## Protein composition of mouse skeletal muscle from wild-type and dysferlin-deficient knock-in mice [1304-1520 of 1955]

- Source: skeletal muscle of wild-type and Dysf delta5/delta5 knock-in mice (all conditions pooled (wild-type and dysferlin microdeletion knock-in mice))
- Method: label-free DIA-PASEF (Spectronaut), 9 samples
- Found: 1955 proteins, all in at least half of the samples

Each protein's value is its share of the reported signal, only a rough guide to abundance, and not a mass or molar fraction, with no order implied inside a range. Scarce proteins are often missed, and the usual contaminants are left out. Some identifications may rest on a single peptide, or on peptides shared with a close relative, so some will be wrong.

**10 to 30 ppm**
- Abcd2 (ATP-binding cassette sub-family D member 2) [Q61285]
- Abce1 (ATP-binding cassette sub-family E member 1) [P61222]
- Ace (Angiotensin-converting enzyme) [P09470]
- Acss1 (Acetyl-coenzyme A synthetase 2-like, mitochondrial) [Q99NB1]
- Actr10 (Actin-related protein 10) [Q9QZB7]
- Add3 (Gamma-adducin) [Q9QYB5]
- Adk (Adenosine kinase) [P55264]
- Ago2 (Protein argonaute-2) [Q8CJG0]
- Alg5 (Dolichyl-phosphate beta-glucosyltransferase) [Q9DB25]
- Ap2a1 (AP-2 complex subunit alpha-1) [P17426]
- Arcn1 (Coatomer subunit delta) [Q5XJY5]
- Arpc1b (Actin-related protein 2/3 complex subunit 1B) [Q9WV32]
- Arpc4 (Actin-related protein 2/3 complex subunit 4) [P59999]
- As3mt (Arsenite methyltransferase) [Q91WU5]
- Asah1 (Acid ceramidase) [Q9WV54]
- Atox1 (Copper transport protein ATOX1) [O08997]
- Atp13a1 (Endoplasmic reticulum transmembrane helix translocase) [Q9EPE9]
- Bdh1 (D-beta-hydroxybutyrate dehydrogenase, mitochondrial) [Q80XN0]
- Blvra (Biliverdin reductase A) [Q9CY64]
- Bzw1 (eIF5-mimic protein 2) [Q9CQC6]
- Bzw2 (eIF5-mimic protein 1) [Q91VK1]
- Cand1 (Cullin-associated NEDD8-dissociated protein 1) [Q6ZQ38]
- Caprin1 (Caprin-1) [Q60865]
- Cbr1 (Carbonyl reductase [NADPH] 1) [P48758]
- Cbr3 (Carbonyl reductase [NADPH] 3) [Q8K354]
- Cbx3 (Chromobox protein homolog 3) [P23198]
- Cd34 (Hematopoietic progenitor cell antigen CD34) [Q64314]
- Chpt1 (Cholinephosphotransferase 1) [Q8C025]
- Ckb (Creatine kinase B-type) [Q04447]
- Clpx (ATP-dependent clpX-like chaperone, mitochondrial) [Q9JHS4]
- Cmas (N-acylneuraminate cytidylyltransferase) [Q99KK2]
- Col6a6 (Collagen alpha-6(VI) chain) [Q8C6K9]
- Comt (Catechol O-methyltransferase) [O88587]
- Cops5 (COP9 signalosome complex subunit 5) [O35864]
- Coro6 (Coronin-6) [Q920M5]
- Cpne3 (Copine-3) [Q8BT60]
- Cpox (Oxygen-dependent coproporphyrinogen-III oxidase, mitochondrial) [P36552]
- Cpped1 (Serine/threonine-protein phosphatase CPPED1) [Q8BFS6]
- Creld1 (Protein disulfide isomerase Creld1) [Q91XD7]
- Crip2 (Cysteine-rich protein 2) [Q9DCT8]
- Csde1 (Cold shock domain-containing protein E1) [Q91W50]
- Csrp1 (Cysteine and glycine-rich protein 1) [P97315]
- Cul1 (Cullin-1) [Q9WTX6]
- Cul3 (Cullin-3) [Q9JLV5]
- Cyb5b (Cytochrome b5 type B) [Q9CQX2]
- Cyfip1 (Cytoplasmic FMR1-interacting protein 1) [Q7TMB8]
- Cyp51a1 (Lanosterol 14-alpha demethylase) [Q8K0C4]
- Dglucy (D-glutamate cyclase, mitochondrial) [Q8BH86]
- Dhx9 (ATP-dependent RNA helicase A) [O70133]
- Dnaja4 (DnaJ homolog subfamily A member 4) [Q9JMC3]
- Dnajb12 (DnaJ homolog subfamily B member 12) [Q9QYI4]
- Dnajb5 (DnaJ homolog subfamily B member 5) [O89114]
- Dnajc3 (DnaJ homolog subfamily C member 3) [Q91YW3]
- Dock9 (Dedicator of cytokinesis protein 9) [Q8BIK4]
- Dtna (Dystrobrevin alpha) [Q9D2N4]
- Dusp29 (Dual specificity phosphatase 29) [Q8BK84]
- Dync1i2 (Cytoplasmic dynein 1 intermediate chain 2) [O88487]
- Ecpas (Proteasome adapter and scaffold protein ECM29) [Q6PDI5]
- Ehd4 (EH domain-containing protein 4) [Q9EQP2]
- Eif2a (Eukaryotic translation initiation factor 2A) [Q8BJW6]
- Eif2s1 (Eukaryotic translation initiation factor 2 subunit 1) [Q6ZWX6]
- Eif2s2 (Eukaryotic translation initiation factor 2 subunit 2) [Q99L45]
- Eif4a3 (Eukaryotic initiation factor 4A-III) [Q91VC3]
- Eif4b (Eukaryotic translation initiation factor 4B) [Q8BGD9]
- Eif6 (Eukaryotic translation initiation factor 6) [O55135]
- Epb41 (Protein 4.1) [P48193]
- Epdr1 (Mammalian ependymin-related protein 1) [Q99M71]
- Fbl (rRNA 2'-O-methyltransferase fibrillarin) [P35550]
- Fbxo40 (F-box only protein 40) [P62932]
- Fscn1 (Fascin) [Q61553]
- Gda (Guanine deaminase) [Q9R111]
- Gmppa (Mannose-1-phosphate guanylyltransferase regulatory subunit alpha) [Q922H4]
- Golga2 (Golgin subfamily A member 2) [Q921M4]
- Gorasp2 (Golgi reassembly-stacking protein 2) [Q99JX3]
- Gpaa1 (GPI-anchor transamidase component GPAA1) [Q9WTK3]
- Gpx1 (Glutathione peroxidase 1) [P11352]
- H6pd (GDH/6PGL endoplasmic bifunctional protein) [Q8CFX1]
- Hacd3 (Very-long-chain (3R)-3-hydroxyacyl-CoA dehydratase 3) [Q8K2C9]
- Hbb-b2 (Hemoglobin subunit beta-2) [P02089]
- Hdlbp (Vigilin) [Q8VDJ3]
- Higd1a (HIG1 domain family member 1A, mitochondrial) [Q9JLR9]
- Hm13 (Signal peptide peptidase) [Q9D8V0]
- Hnrnpul2 (Heterogeneous nuclear ribonucleoprotein U-like protein 2) [Q00PI9]
- Hrg (Histidine-rich glycoprotein) [Q9ESB3]
- Hspa12b (Heat shock 70 kDa protein 12B) [Q9CZJ2]
- Hspb2 (Heat shock protein beta-2) [Q99PR8]
- Huwe1 (E3 ubiquitin-protein ligase HUWE1) [Q7TMY8]
- Igtp (Immunity-related GTPase family M protein 3) [Q9DCE9]
- Ilf2 (Interleukin enhancer-binding factor 2) [Q9CXY6]
- Impa2 (Inositol monophosphatase 2) [Q91UZ5]
- Ipo7 (Importin-7) [Q9EPL8]
- Itga1 (Integrin alpha-1) [Q3V3R4]
- Itpka (Inositol-trisphosphate 3-kinase A) [Q8R071]
- Khsrp (Far upstream element-binding protein 2) [Q3U0V1]
- Kpna1 (Importin subunit alpha-5) [Q60960]
- Kyat3 (Kynurenine--oxoglutarate transaminase 3) [Q71RI9]
- Lactb (Serine beta-lactamase-like protein LACTB, mitochondrial) [Q9EP89]
- Lactb2 (Endoribonuclease LACTB2) [Q99KR3]
- Lars2 (Probable leucine--tRNA ligase, mitochondrial) [Q8VDC0]
- Lbr (Delta(14)-sterol reductase LBR) [Q3U9G9]
- Lima1 (LIM domain and actin-binding protein 1) [Q9ERG0]
- Lnpep (Leucyl-cystinyl aminopeptidase) [Q8C129]
- Lpin1 (Phosphatidate phosphatase LPIN1) [Q91ZP3]
- Lpp (Lipoma-preferred partner homolog) [Q8BFW7]
- Lrpap1 (Alpha-2-macroglobulin receptor-associated protein) [P55302]
- Man2a2 (Alpha-mannosidase 2x) [Q8BRK9]
- Map2k4 (Dual specificity mitogen-activated protein kinase kinase 4) [P47809]
- Mapk3 (Mitogen-activated protein kinase 3) [Q63844]
- Marcks (Myristoylated alanine-rich C-kinase substrate) [P26645]
- Matr3 (Matrin-3) [Q8K310]
- Me3 (NADP-dependent malic enzyme, mitochondrial) [Q8BMF3]
- Memo1 (Protein MEMO1) [Q91VH6]
- Metap2 (Methionine aminopeptidase 2) [O08663]
- Mfn1 (Mitofusin-1) [Q811U4]
- Micos13 (MICOS complex subunit MIC13) [Q8R404]
- Mlip (Muscular LMNA-interacting protein) [Q5FW52]
- Mmab (Corrinoid adenosyltransferase MMAB) [Q9D273]
- Mpc1 (Mitochondrial pyruvate carrier 1) [P63030]
- Mpdu1 (Mannose-P-dolichol utilization defect 1 protein) [Q9R0Q9]
- Mpi (Mannose-6-phosphate isomerase) [Q924M7]
- Msra (Mitochondrial peptide methionine sulfoxide reductase) [Q9D6Y7]
- Mtch1 (Mitochondrial carrier homolog 1) [Q791T5]
- Myl6 (Myosin light polypeptide 6) [Q60605]
- Mylk (Myosin light chain kinase, smooth muscle) [Q6PDN3]
- Myo18a (Unconventional myosin-XVIIIa) [Q9JMH9]
- Myo6 (Unconventional myosin-VI) [Q64331]
- Myof (Myoferlin) [Q69ZN7]
- Myorg (Myogenesis-regulating glycosidase) [Q69ZQ1]
- Nccrp1 (F-box only protein 50) [G3X9C2]
- Ndufa5 (NADH dehydrogenase [ubiquinone] 1 alpha subcomplex subunit 5) [Q9CPP6]
- Ndufb4 (NADH dehydrogenase [ubiquinone] 1 beta subcomplex subunit 4) [Q9CQC7]
- Nedd4 (E3 ubiquitin-protein ligase NEDD4) [P46935]
- Nefl (Neurofilament light polypeptide) [P08551]
- Nek7 (Serine/threonine-protein kinase Nek7) [Q9ES74]
- Nlrx1 (NLR family member X1) [Q3TL44]
- Nqo1 (NAD(P)H dehydrogenase [quinone] 1) [Q64669]
- Nqo2 (Ribosyldihydronicotinamide dehydrogenase [quinone]) [Q9JI75]
- Nsf (Vesicle-fusing ATPase) [P46460]
- Nutf2 (Nuclear transport factor 2) [P61971]
- Pcyox1 (Prenylcysteine oxidase 1) [Q9CQF9]
- Pdxk (Pyridoxal kinase) [Q8K183]
- Pgm2 (Phosphopentomutase) [Q7TSV4]
- Phykpl (5-phosphohydroxy-L-lysine phospho-lyase) [Q8R1K4]
- Pmm2 (Phosphomannomutase 2) [Q9Z2M7]
- Pnp (Purine nucleoside phosphorylase) [P23492]
- Pnpt1 (Polyribonucleotide nucleotidyltransferase 1, mitochondrial) [Q8K1R3]
- Pof1b (Protein POF1B) [Q8K4L4]
- Poldip2 (Polymerase delta-interacting protein 2) [Q91VA6]
- Ppid (Peptidyl-prolyl cis-trans isomerase D) [Q9CR16]
- Ppp1r12b (Protein phosphatase 1 regulatory subunit 12B) [Q8BG95]
- Ppp2r5e (Serine/threonine-protein phosphatase 2A 56 kDa regulatory subunit epsilon isoform) [Q61151]
- Prg2 (Bone marrow proteoglycan) [Q61878]
- Prmt5 (Protein arginine N-methyltransferase 5) [Q8CIG8]
- Prpf19 (Pre-mRNA-processing factor 19) [Q99KP6]
- Prpsap2 (Phosphoribosyl pyrophosphate synthase-associated protein 2) [Q8R574]
- Psmb3 (Proteasome subunit beta type-3) [Q9R1P1]
- Psmd11 (26S proteasome non-ATPase regulatory subunit 11) [Q8BG32]
- Psmd12 (26S proteasome non-ATPase regulatory subunit 12) [Q9D8W5]
- Ptges3 (Prostaglandin E synthase 3) [Q9R0Q7]
- Ptpn11 (Tyrosine-protein phosphatase non-receptor type 11) [P35235]
- Purb (Transcriptional regulator protein Pur-beta) [O35295]
- Rdh14 (Retinol dehydrogenase 14) [Q9ERI6]
- Rhog (Rho-related GTP-binding protein RhoG) [P84096]
- Rnf123 (E3 ubiquitin-protein ligase RNF123) [Q5XPI3]
- Rnpep (Aminopeptidase B) [Q8VCT3]
- Rps10 (Small ribosomal subunit protein eS10) [P63325]
- Rps15 (Small ribosomal subunit protein uS19) [P62843]
- Rps17 (Small ribosomal subunit protein eS17) [P63276]
- Rps27 (Small ribosomal subunit protein eS27) [Q6ZWU9]
- Rps6ka3 (Ribosomal protein S6 kinase alpha-3) [P18654]
- Rragc (Ras-related GTP-binding protein C) [Q99K70]
- Ruvbl2 (RuvB-like 2) [Q9WTM5]
- Sars1 (Serine--tRNA ligase, cytoplasmic) [P26638]
- Sec23a (Protein transport protein Sec23A) [Q01405]
- Sec61a1 (Protein transport protein Sec61 subunit alpha isoform 1) [P61620]
- Sema3c (Semaphorin-3C) [Q62181]
- Sephs1 (Selenide, water dikinase 1) [Q8BH69]
- Sf3b3 (Splicing factor 3B subunit 3) [Q921M3]
- Sfpq (Splicing factor, proline- and glutamine-rich) [Q8VIJ6]
- Shmt2 (Serine hydroxymethyltransferase, mitochondrial) [Q9CZN7]
- Slc2a4 (Solute carrier family 2, facilitated glucose transporter member 4) [P14142]
- Smtn (Smoothelin) [Q921U8]
- Snrnp200 (U5 small nuclear ribonucleoprotein 200 kDa helicase) [Q6P4T2]
- Snx2 (Sorting nexin-2) [Q9CWK8]
- Spag9 (C-Jun-amino-terminal kinase-interacting protein 4) [Q58A65]
- Srprb (Signal recognition particle receptor subunit beta) [P47758]
- Stac3 (SH3 and cysteine-rich domain-containing protein 3) [Q8BZ71]
- Stat5a (Signal transducer and activator of transcription 5A) [P42230]
- Steap4 (Metalloreductase STEAP4) [Q923B6]
- Stom (Stomatin) [P54116]
- Strn3 (Striatin-3) [Q9ERG2]
- Stt3b (Dolichyl-diphosphooligosaccharide--protein glycosyltransferase subunit STT3B) [Q3TDQ1]
- Stx12 (Syntaxin-12) [Q9ER00]
- Stx4 (Syntaxin-4) [P70452]
- Stxbp3 (Syntaxin-binding protein 3) [Q60770]
- Svil (Supervillin) [Q8K4L3]
- Tapt1 (Transmembrane anterior posterior transformation protein 1) [Q4VBD2]
- Tardbp (TAR DNA-binding protein 43) [Q921F2]
- Tfam (Transcription factor A, mitochondrial) [P40630]
- Tigar (Fructose-2,6-bisphosphatase TIGAR) [Q8BZA9]
- Tln2 (Talin-2) [Q71LX4]
- Tmed2 (Transmembrane emp24 domain-containing protein 2) [Q9R0Q3]
- Tmem11 (Transmembrane protein 11, mitochondrial) [Q8BK08]
- Tmem161a (Transmembrane protein 161A) [Q8VCA6]
- Tmx2 (Thioredoxin-related transmembrane protein 2) [Q9D710]
- Tomm20 (Mitochondrial import receptor subunit TOM20 homolog) [Q9DCC8]
- Tor1aip1 (Torsin-1A-interacting protein 1) [Q921T2]
- Tppp3 (Tubulin polymerization-promoting protein family member 3) [Q9CRB6]
- Tubb3 (Tubulin beta-3 chain) [Q9ERD7]
- Txndc5 (Thioredoxin domain-containing protein 5) [Q91W90]
- Ube2m (NEDD8-conjugating enzyme Ubc12) [P61082]
- Ube3a (Ubiquitin-protein ligase E3A) [O08759]
- Ubqln1 (Ubiquilin-1) [Q8R317]
- Vps26b (Vacuolar protein sorting-associated protein 26B) [Q8C0E2]
- Wars1 (Tryptophan--tRNA ligase, cytoplasmic) [P32921]
- Xpnpep1 (Xaa-Pro aminopeptidase 1) [Q6P1B1]
- Ywhaq (14-3-3 protein theta) [P68254]